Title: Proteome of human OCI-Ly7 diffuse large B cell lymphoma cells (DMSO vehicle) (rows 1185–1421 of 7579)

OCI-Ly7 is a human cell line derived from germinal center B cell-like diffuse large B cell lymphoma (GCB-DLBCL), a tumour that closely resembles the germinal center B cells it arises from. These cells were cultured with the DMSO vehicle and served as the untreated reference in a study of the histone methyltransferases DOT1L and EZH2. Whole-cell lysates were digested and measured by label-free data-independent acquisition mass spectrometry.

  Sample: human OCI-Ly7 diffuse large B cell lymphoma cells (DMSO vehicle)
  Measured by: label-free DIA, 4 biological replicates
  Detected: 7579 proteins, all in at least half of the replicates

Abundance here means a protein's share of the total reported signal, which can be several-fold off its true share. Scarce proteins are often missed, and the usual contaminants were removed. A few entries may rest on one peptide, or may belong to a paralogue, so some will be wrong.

Rank	Symbol	Accession	Amount (ppm)
1185	MRPL34	Q9BQ48	110
1186	VARS1	P26640	110
1187	PSMG2	Q969U7	110
1188	SGTA	O43765	110
1189	MBNL1/MBNL3	Q9NR56	110
1190	ALDH9A1	P49189	110
1191	KLHDC4	Q8TBB5	110
1192	PFKM	P08237	110
1193	SEC13	P55735	110
1194	TAPBP	O15533	110
1195	LRRC47	Q8N1G4	110
1196	TOMM70	O94826	110
1197	GLOD4	Q9HC38	110
1198	SRPRB	Q9Y5M8	110
1199	IKZF1	Q13422	110
1200	ESD	P10768	110
1201	NHERF1	O14745	110
1202	IPO4	Q8TEX9	110
1203	GYG1	P46976	110
1204	MAPRE2	Q15555	110
1205	DNPH1	O43598	110
1206	EVL	Q9UI08	110
1207	PRPF40A	O75400	110
1208	DNAJB1	P25685	110
1209	RTN4	Q9NQC3	110
1210	GTPBP4	Q9BZE4	110
1211	RAD21	O60216	110
1212	TBL1XR1/TBL1X	Q9BZK7	110
1213	CKAP5	Q14008	110
1214	NDUFS2	O75306	110
1215	TRIP13	Q15645	110
1216	TECR	Q9NZ01	110
1217	ARHGEF18	Q6ZSZ5	110
1218	TXNDC9	O14530	110
1219	NEK9	Q8TD19	110
1220	LSM3	P62310	110
1221	POLR2H	P52434	110
1222	CBFA2T2	O43439	110
1223	DSTN	P60981	110
1224	ATP5ME	P56385	110
1225	LONP1	P36776	110
1226	SQSTM1	Q13501	110
1227	NCAPD2	Q15021	110
1228	HUWE1	Q7Z6Z7	110
1229	WBP11	Q9Y2W2	110
1230	DOCK8	Q8NF50	110
1231	H1-10	Q92522	110
1232	MAX	P61244	110
1233	SNX29P2	Q8IUI4	110
1234	DNAJB11	Q9UBS4	110
1235	PTPA	Q15257	110
1236	WDR76	Q9H967	110
1237	PIN1	Q13526	110
1238	SDF2L1	Q9HCN8	110
1239	POLE3	Q9NRF9	110
1240	TRMT112	Q9UI30	100
1241	IPO9	Q96P70	100
1242	PPIL3	Q9H2H8	100
1243	UGDH	O60701	100
1244	CPSF7	Q8N684	100
1245	SMC1A	Q14683	100
1246	MTREX	P42285	100
1247	NDUFB10	O96000	100
1248	TBC1D9B	Q66K14	100
1249	MRM3	Q9HC36	100
1250	MOB3A/MOB3B	Q96BX8	100
1251	REEP5	Q00765	100
1252	CD79A	P11912	100
1253	EPB41	P11171	100
1254	GGA1	Q9UJY5	100
1255	BOP1	Q14137	100
1256	MTCH2	Q9Y6C9	100
1257	BSG	P35613	100
1258	NUDCD1	Q96RS6	100
1259	SLC25A6	P12236	100
1260	LIMA1/LIMD2	Q9UHB6	100
1261	LAMP1	P11279	100
1262	PPP4R3A/PPP4R3B	Q6IN85	100
1263	CYB5R3	P00387	100
1264	METAP2	P50579	100
1265	MTDH	Q86UE4	100
1266	STAP1	Q9ULZ2	100
1267	LRBA	P50851	100
1268	HEATR3	Q7Z4Q2	100
1269	UBA2	Q9UBT2	100
1270	PPHLN1	Q8NEY8	100
1271	COPS2	P61201	100
1272	PDCD11	Q14690	100
1273	WDR12	Q9GZL7	100
1274	NCAPG	Q9BPX3	100
1275	REPS1	Q96D71	100
1276	LTN1	O94822	100
1277	SLC7A5	Q01650	100
1278	RFC3	P40938	100
1279	AURKB	Q96GD4	100
1280	LYPLA1	O75608	100
1281	BAX	Q07812	100
1282	MRTO4	Q9UKD2	99
1283	PDF	Q9HBH1	99
1284	C1QBP	Q07021	99
1285	WDR82	Q6UXN9	99
1286	MESD	Q14696	99
1287	BCCIP	Q9P287	99
1288	RRM1	P23921	98
1289	HDHD5	Q9BXW7	98
1290	UCHL5	Q9Y5K5	98
1291	PRPF31	Q8WWY3	98
1292	ADSL	P30566	98
1293	WRNIP1	Q96S55	98
1294	DYNC1LI1	Q9Y6G9	98
1295	ACAT1	P24752	98
1296	ECHS1	P30084	98
1297	CSRP1	P21291	98
1298	SLC29A1	Q99808	98
1299	EEF1E1	O43324	98
1300	NDUFS7	O75251	97
1301	IDI1/IDI2	Q13907	97
1302	RPL7L1	Q6DKI1	97
1303	XPO5	Q9HAV4	97
1304	DCTPP1	Q9H773	97
1305	NMT1	P30419	97
1306	RPF1	Q9H9Y2	97
1307	DHCR24	Q15392	97
1308	UTP18	Q9Y5J1	96
1309	GTF2B	Q00403	96
1310	MAZ	P56270	96
1311	HDLBP	Q00341	96
1312	BRI3BP	Q8WY22	96
1313	TRMT10C	Q7L0Y3	96
1314	PYCR2	Q96C36	96
1315	CD48	P09326	96
1316	TMEM70	Q9BUB7	95
1317	PGP	A6NDG6	95
1318	SRP54	P61011	95
1319	DNAJC7	Q99615	95
1320	CAPN1	P07384	95
1321	CRKL	P46109	95
1322	HSPBP1	Q9NZL4	95
1323	OXA1L	Q15070	95
1324	SCO1	O75880	95
1325	CENPV	Q7Z7K6	95
1326	RRP1	P56182	95
1327	LYRM7	Q5U5X0	94
1328	MAP2K2/MAP2K1	P36507	94
1329	ANKRD17/ANKHD1	O75179	94
1330	GAR1	Q9NY12	94
1331	FAF2	Q96CS3	94
1332	IL16	Q14005	94
1333	RFC1	P35251	94
1334	STOML2	Q9UJZ1	94
1335	NDUFS1	P28331	94
1336	BLMH	Q13867	94
1337	SAFB2/SAFB	Q14151	94
1338	PGM1	P36871	94
1339	ALDH16A1	Q8IZ83	94
1340	CLUH	O75153	93
1341	DOCK2	Q92608	93
1342	RAP1B	P61224	93
1343	ACIN1	Q9UKV3	93
1344	NUP155	O75694	93
1345	THOP1	P52888	93
1346	HM13	Q8TCT9	93
1347	FGD4	Q96M96	92
1348	GRAP/GRAPL	Q13588	92
1349	PGLS	O95336	92
1350	LYPLA2	O95372	92
1351	NELFA	Q9H3P2	92
1352	CDCA5	Q96FF9	92
1353	NNT	Q13423	92
1354	USP5	P45974	92
1355	PPID	Q08752	92
1356	DCUN1D1	Q96GG9	92
1357	TMEM205	Q6UW68	92
1358	STAU2/STAU1	Q9NUL3	91
1359	UBE2K	P61086	91
1360	SMNDC1	O75940	91
1361	NUP50	Q9UKX7	91
1362	CSTF1	Q05048	91
1363	PNO1	Q9NRX1	91
1364	NEMP1	O14524	91
1365	ACSF3	Q4G176	91
1366	RPA3	P35244	91
1367	PINX1	Q96BK5	91
1368	TUBG1/TUBG2	P23258	91
1369	PRPF4	O43172	91
1370	UBE2G1	P62253	90
1371	MAGED2	Q9UNF1	90
1372	NAGK	Q9UJ70	90
1373	UBR5	O95071	90
1374	AKAP8	O43823	90
1375	RRM2B	Q7LG56	90
1376	SAR1B	Q9Y6B6	90
1377	UVRAG	Q9P2Y5	90
1378	ARHGEF2	Q92974	90
1379	REXO2	Q9Y3B8	90
1380	KLC1	Q07866	90
1381	ALKBH5	Q6P6C2	90
1382	TUBA1A	Q71U36	89
1383	STRN3	Q13033	89
1384	CLPP	Q16740	89
1385	PRPF3	O43395	89
1386	FLNB/FLNA/FLNC	O75369	89
1387	NDUFA13	Q9P0J0	89
1388	NUCKS1	Q9H1E3	89
1389	SYNJ2BP	P57105	89
1390	NXF1	Q9UBU9	89
1391	VASP	P50552	89
1392	ODF2	Q5BJF6	89
1393	WDR18	Q9BV38	88
1394	NME2P1	O60361	88
1395	SMU1	Q2TAY7	88
1396	TSR1	Q2NL82	88
1397	DYNC1I2	Q13409	88
1398	SNX2	O60749	88
1399	ATF1/CREB1	P18846	88
1400	ARHGAP17	Q68EM7	88
1401	ST6GAL1	P15907	88
1402	NUP54	Q7Z3B4	88
1403	IRAG2	Q12912	88
1404	RBFOX2/RBFOX1	O43251	88
1405	SMARCE1	Q969G3	88
1406	UCHL3	P15374	88
1407	GSR	P00390	88
1408	CD37	P11049	88
1409	NUP35	Q8NFH5	88
1410	COPS7B	Q9H9Q2	88
1411	NSUN2	Q08J23	87
1412	NCBP2/NCBP2L	P52298	87
1413	SEC24C	P53992	87
1414	RNASEH2A	O75792	87
1415	NPM3	O75607	87
1416	MAT2B	Q9NZL9	87
1417	CHMP5	Q9NZZ3	87
1418	EPB41L2	O43491	87
1419	YTHDC1	Q96MU7	87
1420	BLOC1S5	Q8TDH9	86
1421	CUL1	Q13616	86